Title: Prpf4 – U4/U6 small nuclear ribonucleoprotein Prp4, Rattus norvegicus

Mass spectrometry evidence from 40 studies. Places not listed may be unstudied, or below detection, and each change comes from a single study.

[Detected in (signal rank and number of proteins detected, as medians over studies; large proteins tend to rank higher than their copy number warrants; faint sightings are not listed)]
* R28 cells; no. 340 of 4200 (1 study)
* heart primordium; no. 1000 of 7200 (1 study)
* INS-1 cells; no. 1100 of 5000 (1 study)
* primitive heart tube; no. 1400 of 7100 (1 study)
* thymus; no. 1000 of 3800 (1 study)
* INS-1E cells; no. 1400 of 6300 (2 studies, 1200 to 1700)
* astrocytes; no. 1100 of 3700 (1 study)
* bone marrow mesenchymal stromal cells; no. 1600 of 7300 (1 study)
* testis; no. 1500 of 5600 (1 study)
* RCS cells; no. 1500 of 3400 (1 study)
* NR8383 cells; no. 2000 of 6000 (1 study)
* atrial cardiomyocytes; no. 1800 of 4400 (1 study)
* cortical neurons; no. 2100 of 4700 (1 study)
* lung; no. 2800 of 7600 (2 studies, 2100 to 3500)
* neurointermediate lobe of pituitary; no. 2800 of 7400 (2 studies, 2500 to 3100)
* cardiomyocytes; no. 2500 of 4700 (2 studies, 2300 to 2600)
* PC12 cells; no. 2200 of 3700 (2 studies, 2200 to 2300)
* spinal cord; no. 3100 of 6700 (2 studies, 2900 to 3300)
* skeletal muscle; no. 2200 of 3400 (1 study)
* heart; no. 2900 of 5500 (2 studies)
* cultured neuronal cells; no. 3200 of 6300 (1 study)
* liver; no. 3100 of 5900 (2 studies, 2800 to 3400)
* prostate; no. 2600 of 3900 (1 study)
* Sertoli cells; no. 2900 of 4400 (1 study)
* glomerulus; no. 3500 of 6200 (1 study)
* kidney; no. 3800 of 7300 (3 studies, 2300 to 4200)
* hippocampus; no. 4000 of 8000 (3 studies, 3700 to 4100)
* spermatocytes; no. 2900 of 4300 (1 study)
* spermatids; no. 2900 of 4200 (1 study)
* cerebellum molecular layer; no. 3200 of 5100 (1 study)
* medial prefrontal cortex; no. 3100 of 4500 (1 study)
* kidney tubules; no. 3600 of 5900 (1 study)
* submandibular gland; no. 3200 of 4700 (1 study)
* frontal cortex; no. 3300 of 4800 (1 study)
* right ventricle; no. 3600 of 5300 (1 study)
* left atrium; no. 3700 of 5600 (1 study)
* right atrium; no. 3900 of 5700 (1 study)

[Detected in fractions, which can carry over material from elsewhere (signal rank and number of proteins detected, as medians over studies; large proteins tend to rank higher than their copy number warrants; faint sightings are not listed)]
* INS-1E cells, nucleus; no. 490 of 9300 (1 study)
* INS-1E cells, membranes; no. 2000 of 9300 (1 study)

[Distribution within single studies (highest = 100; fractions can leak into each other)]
* testis 100, lung 56, kidney 52, skeletal muscle 44
* fractions of INS-1E cells: nucleus 100, whole 13, membranes 10, cytoplasm 4

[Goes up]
* membrane-enriched fraction of rat L6 myoblast cell line differentiated into myotubes | 3 days of differentiation vs undifferentiated myoblasts | 1.3× (n=3)
* membrane-enriched fraction of rat L6 myoblast cell line differentiated into myotubes | 7-day myotubes vs undifferentiated myoblasts | 1.5× (n=3)

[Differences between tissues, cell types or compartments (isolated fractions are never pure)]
* Rattus norvegicus INS-1E cells | cytoplasm vs total lysate | 3.5× lower (n=3)
* Rattus norvegicus INS-1E cells | nucleus vs total lysate | 7.3× higher (n=3)
* Rattus norvegicus | testis vs kidney | 2× higher (n=4)